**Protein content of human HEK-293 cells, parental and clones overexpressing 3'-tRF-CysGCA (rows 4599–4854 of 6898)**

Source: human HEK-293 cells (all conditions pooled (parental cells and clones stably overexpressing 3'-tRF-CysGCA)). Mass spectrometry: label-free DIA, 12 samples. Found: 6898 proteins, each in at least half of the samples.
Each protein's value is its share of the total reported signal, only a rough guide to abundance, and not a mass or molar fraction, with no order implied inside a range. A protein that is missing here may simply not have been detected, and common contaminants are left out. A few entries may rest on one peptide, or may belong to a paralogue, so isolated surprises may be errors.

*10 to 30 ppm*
gene,protein_name
ABCC4,ATP-binding cassette sub-family C member 4
ABHD16A,Phosphatidylserine lipase ABHD16A
ACP6,Lysophosphatidic acid phosphatase type 6
ACY1,Aminoacylase-1
ADGRE5,Adhesion G protein-coupled receptor E5
ADGRL2,Adhesion G protein-coupled receptor L2
AFG2B,ATPase family gene 2 protein homolog B
AKAP10,"A-kinase anchor protein 10, mitochondrial"
AKTIP,AKT-interacting protein
ANKMY2,Ankyrin repeat and MYND domain-containing protein 2
ANKRD44/ANKRD28,Serine/threonine-protein phosphatase 6 regulatory ankyrin repeat subunit B
ANKRD52,Serine/threonine-protein phosphatase 6 regulatory ankyrin repeat subunit C
APOBEC3F,DNA dC->dU-editing enzyme APOBEC-3F
APOL2,Apolipoprotein L2
ARL6IP6,ADP-ribosylation factor-like protein 6-interacting protein 6
ARMC8,Armadillo repeat-containing protein 8
ARSB,Arylsulfatase B
ATAT1,Alpha-tubulin N-acetyltransferase 1
ATF1/CREB1,Cyclic AMP-dependent transcription factor ATF-1
AUH,"Methylglutaconyl-CoA hydratase, mitochondrial"
BCR,Breakpoint cluster region protein
BLOC1S1,Biogenesis of lysosome-related organelles complex 1 subunit 1
BLOC1S4,Biogenesis of lysosome-related organelles complex 1 subunit 4
BMI1,Polycomb complex protein BMI-1
BORCS5,BLOC-1-related complex subunit 5
BRAP,BRCA1-associated protein
BRI3,Membrane protein BRI3
BRK1,Protein BRICK1
C15orf40,UPF0235 protein C15orf40
C19orf47,Uncharacterized protein C19orf47
CCS,Copper chaperone for superoxide dismutase
CD46,Membrane cofactor protein
CDC45,Cell division control protein 45 homolog
CDH1,Cadherin-1
CEBPB,CCAAT/enhancer-binding protein beta
CERT1,Ceramide transfer protein
CHD6/CHD8/CHD9/…,Chromodomain-helicase-DNA-binding protein 6
CHEK1,Serine/threonine-protein kinase Chk1
CHML,Rab proteins geranylgeranyltransferase component A 2
CHRAC1,Chromatin accessibility complex protein 1
COMMD2,COMM domain-containing protein 2
COMMD3,COMM domain-containing protein 3
COQ7,"NADPH-dependent 3-demethoxyubiquinone 3-hydroxylase, mitochondrial"
CORO1A,Coronin-1A
CTTNBP2NL,CTTNBP2 N-terminal-like protein
DCLK1,Serine/threonine-protein kinase DCLK1
DCP1B,mRNA-decapping enzyme 1B
DCP2,m7GpppN-mRNA hydrolase
DDX11L8/DDX11,Putative ATP-dependent DNA helicase DDX11-like protein 8
DDX54,ATP-dependent RNA helicase DDX54
DGCR8,Microprocessor complex subunit DGCR8
DGKE,Diacylglycerol kinase epsilon
DHRS1,Dehydrogenase/reductase SDR family member 1
DHRS11,Dehydrogenase/reductase SDR family member 11
DNASE2,Deoxyribonuclease-2-alpha
DOCK11,Dedicator of cytokinesis protein 11
DPCD,Protein DPCD
DROSHA,Ribonuclease 3
DYRK1A/DYRK1B,Dual specificity tyrosine-phosphorylation-regulated kinase 1A
EFNA5,Ephrin-A5
EIF1AD,Probable RNA-binding protein EIF1AD
ELP5,Elongator complex protein 5
EMB,Embigin
ETNK1,Ethanolamine kinase 1
EXOG,"Nuclease EXOG, mitochondrial"
EZH2,Histone-lysine N-methyltransferase EZH2
FADS1,Acyl-CoA (8-3)-desaturase
FCF1,rRNA-processing protein FCF1 homolog
FITM2,Acyl-coenzyme A diphosphatase FITM2
FOXE3,Forkhead box protein E3
FOXO3,Forkhead box protein O3
FOXRED1,FAD-dependent oxidoreductase domain-containing protein 1
FREM2,FRAS1-related extracellular matrix protein 2
FYN,Tyrosine-protein kinase Fyn
GATA6,Transcription factor GATA-6
GHDC,GH3 domain-containing protein
GINS3,DNA replication complex GINS protein PSF3
GPAT4,Glycerol-3-phosphate acyltransferase 4
GPATCH1,G patch domain-containing protein 1
GPC4,Glypican-4
GPR180,Integral membrane protein GPR180
GRN,Progranulin
GRPEL1,"GrpE protein homolog 1, mitochondrial"
HERC5,E3 ISG15--protein ligase HERC5
HMGA2,High mobility group protein HMGI-C
INCENP,Inner centromere protein
INPP5B,"Type II inositol 1,4,5-trisphosphate 5-phosphatase"
INPPL1,"Phosphatidylinositol 3,4,5-trisphosphate 5-phosphatase 2"
INTS1,Integrator complex subunit 1
INTS10,Integrator complex subunit 10
INTS14,Integrator complex subunit 14
ITGA1,Integrin alpha-1
ITK,Tyrosine-protein kinase ITK/TSK
KCT2,Keratinocyte-associated transmembrane protein 2
KDM4A,Lysine-specific demethylase 4A
KEAP1,Kelch-like ECH-associated protein 1
KGD4,Alpha-ketoglutarate dehydrogenase component 4
KIAA2013,Uncharacterized protein KIAA2013
KIDINS220,Kinase D-interacting substrate of 220 kDa
KLHL22,Kelch-like protein 22
KMT2D,Histone-lysine N-methyltransferase 2D
LARP6,La-related protein 6
LATS1,Serine/threonine-protein kinase LATS1
LHPP,Phospholysine phosphohistidine inorganic pyrophosphate phosphatase
LMO7,LIM domain only protein 7
LONP2,"Lon protease homolog 2, peroxisomal"
MANEA,"Glycoprotein endo-alpha-1,2-mannosidase"
MAP3K20,Mitogen-activated protein kinase kinase kinase 20
MAPKAPK3/MAPKAPK2,MAP kinase-activated protein kinase 3
MAX,Protein max
MBD2,Methyl-CpG-binding domain protein 2
MECP2,Methyl-CpG-binding protein 2
MED15,Mediator of RNA polymerase II transcription subunit 15
MED6,Mediator of RNA polymerase II transcription subunit 6
MEF2D/MEF2A/MEF2C,Myocyte-specific enhancer factor 2D
MFSD5,Molybdate-anion transporter
MIS18A,Protein Mis18-alpha
MLLT11,Protein AF1q
MLYCD,"Malonyl-CoA decarboxylase, mitochondrial"
MPDZ,Multiple PDZ domain protein
MRPL30,Large ribosomal subunit protein uL30m
MRPS15,Small ribosomal subunit protein uS15m
MRTFB,Myocardin-related transcription factor B
MSMO1,Methylsterol monooxygenase 1
MSTO1,Protein misato homolog 1
MT-ND5,NADH-ubiquinone oxidoreductase chain 5
NCBP2AS2,Protein NCBP2AS2
NKAP,NF-kappa-B-activating protein
NRP1,Neuropilin-1
NSUN6,tRNA (cytosine(72)-C(5))-methyltransferase NSUN6
NT5C,"5'(3')-deoxyribonucleotidase, cytosolic type"
NXT2/NXT1,NTF2-related export protein 2
OGFOD3,2-oxoglutarate and iron-dependent oxygenase domain-containing protein 3
ORC6,Origin recognition complex subunit 6
OSBPL2,Oxysterol-binding protein-related protein 2
OTULINL,Inactive ubiquitin thioesterase OTULINL
OXR1,Oxidation resistance protein 1
PABIR2,PABIR family member 2
PACC1,Proton-activated chloride channel
PARS2,"Probable proline--tRNA ligase, mitochondrial"
PAXIP1,PAX-interacting protein 1
PCTP,Phosphatidylcholine transfer protein
PDCL,Phosducin-like protein
PDE5A,"cGMP-specific 3',5'-cyclic phosphodiesterase"
PDK1,"[Pyruvate dehydrogenase (acetyl-transferring)] kinase isozyme 1, mitochondrial"
PDPK1,3-phosphoinositide-dependent protein kinase 1
PDS5B,Sister chromatid cohesion protein PDS5 homolog B
PEDS1,Plasmanylethanolamine desaturase 1
PEX3,Peroxisomal biogenesis factor 3
PHC3/PHC2,Polyhomeotic-like protein 3
PHKB,Phosphorylase b kinase regulatory subunit beta
PIAS1/PIAS2,E3 SUMO-protein ligase PIAS1
POGLUT1,Protein O-glucosyltransferase 1
POLE3,DNA polymerase epsilon subunit 3
POLR1D,DNA-directed RNA polymerases I and III subunit RPAC2
PPFIBP1,Liprin-beta-1
PPIP5K2/PPIP5K1,Inositol hexakisphosphate and diphosphoinositol-pentakisphosphate kinase 2
PPP1R9B,Neurabin-2
PPT2,Lysosomal thioesterase PPT2
PRKCH/PRKCE,Protein kinase C eta type
PRMT7,Protein arginine N-methyltransferase 7
PTGR1,Prostaglandin reductase 1
PTRHD1,Putative peptidyl-tRNA hydrolase PTRHD1
RABEP2,Rab GTPase-binding effector protein 2
RABGEF1,Rab5 GDP/GTP exchange factor
RABIF,Guanine nucleotide exchange factor MSS4
RB1,Retinoblastoma-associated protein
RBM45,RNA-binding protein 45
RBM47,RNA-binding protein 47
RBMXL1,"RNA binding motif protein, X-linked-like-1"
RDH13,Retinol dehydrogenase 13
RETREG2,Reticulophagy regulator 2
RINT1,RAD50-interacting protein 1
RMC1,Regulator of MON1-CCZ1 complex
RNF214,RING finger protein 214
RPP21,Ribonuclease P protein subunit p21
RPS6KB2,Ribosomal protein S6 kinase beta-2
RRM2B,Ribonucleoside-diphosphate reductase subunit M2 B
RSBN1,Lysine-specific demethylase 9
RTL8A/RTL8B,Retrotransposon Gag-like protein 8A
RTN4IP1,"NAD(P)H oxidoreductase RTN4IP1, mitochondrial"
RWDD4,RWD domain-containing protein 4
SALL3/SALL1/SALL2,Sal-like protein 3
SASS6,Spindle assembly abnormal protein 6 homolog
SDR39U1,Epimerase family protein SDR39U1
SEC22A,Vesicle-trafficking protein SEC22a
SELENON,Selenoprotein N
SFT2D2,Vesicle transport protein SFT2B
SHCBP1,SHC SH2 domain-binding protein 1
SIRT1,NAD-dependent protein deacetylase sirtuin-1
SKA3,Spindle and kinetochore-associated protein 3
SLC12A4/SLC12A5/SLC12A6,Solute carrier family 12 member 4
SLC12A9,Solute carrier family 12 member 9
SLC19A1,Reduced folate transporter
SLC25A20,Mitochondrial carnitine/acylcarnitine carrier protein
SLC25A36/SLC25A33,Solute carrier family 25 member 36
SLC35E1,Solute carrier family 35 member E1
SLC38A10,Solute carrier family 38 member 10
SLC49A4,Solute carrier family 49 member 4
SLC5A3,Sodium/myo-inositol cotransporter
SLC6A15,Sodium-dependent neutral amino acid transporter B(0)AT2
SLIT2,Slit homolog 2 protein
SMPDL3B,Acid sphingomyelinase-like phosphodiesterase 3b
SNRNP27,U4/U6.U5 small nuclear ribonucleoprotein 27 kDa protein
SOX21/SOX2/SOX14/…,Transcription factor SOX-21
STX3,Syntaxin-3
STXBP5,Syntaxin-binding protein 5
SUPT7L,STAGA complex 65 subunit gamma
SYK,Tyrosine-protein kinase SYK
TAMM41,"Phosphatidate cytidylyltransferase, mitochondrial"
TBC1D10B,TBC1 domain family member 10B
TBL1Y/TBL1X/TBL1XR1,F-box-like/WD repeat-containing protein TBL1Y
TCEAL4,Transcription elongation factor A protein-like 4
TCP11L1,T-complex protein 11-like protein 1
TDP2,Tyrosyl-DNA phosphodiesterase 2
TERF2,Telomeric repeat-binding factor 2
TGS1,Trimethylguanosine synthase
THNSL1,Threonine synthase-like 1
TIMM21,Mitochondrial import inner membrane translocase subunit Tim21
TMEM201,Transmembrane protein 201
TMEM38B,Trimeric intracellular cation channel type B
TMEM87A,Transmembrane protein 87A
TMUB2,Transmembrane and ubiquitin-like domain-containing protein 2
TOP3B/TOP3A,DNA topoisomerase 3-beta-1
TP53RK,EKC/KEOPS complex subunit TP53RK
TRAPPC13,Trafficking protein particle complex subunit 13
TRIO,Triple functional domain protein
TRNT1,"CCA tRNA nucleotidyltransferase 1, mitochondrial"
TSEN15,tRNA-splicing endonuclease subunit Sen15
TSPYL2,Testis-specific Y-encoded-like protein 2
TTC13,Tetratricopeptide repeat protein 13
TVP23C/TVP23B,Golgi apparatus membrane protein TVP23 homolog C
UACA,Uveal autoantigen with coiled-coil domains and ankyrin repeats
UBE2G1,Ubiquitin-conjugating enzyme E2 G1
UBE2R2,Ubiquitin-conjugating enzyme E2 R2
UBR2,E3 ubiquitin-protein ligase UBR2
UCKL1,Uridine-cytidine kinase-like 1
ULBP3,UL16-binding protein 3
UNC119,Protein unc-119 homolog A
UTP3,Something about silencing protein 10
VRK2,Serine/threonine-protein kinase VRK2
WASHC2A,WASH complex subunit 2A
WDR20,WD repeat-containing protein 20
WDR45B,WD repeat domain phosphoinositide-interacting protein 3
XPR1,Solute carrier family 53 member 1
XYLB,Xylulose kinase
YBEY,Endoribonuclease YbeY
ZAP70,Tyrosine-protein kinase ZAP-70
ZDHHC20,Palmitoyltransferase ZDHHC20
ZFTRAF1,Zinc finger TRAF-type-containing protein 1
ZFYVE1,Zinc finger FYVE domain-containing protein 1
ZFYVE16,Zinc finger FYVE domain-containing protein 16
ZFYVE26,Zinc finger FYVE domain-containing protein 26
ZGPAT,Zinc finger CCCH-type with G patch domain-containing protein
ZMAT2,Zinc finger matrin-type protein 2
ZNF451,E3 SUMO-protein ligase ZNF451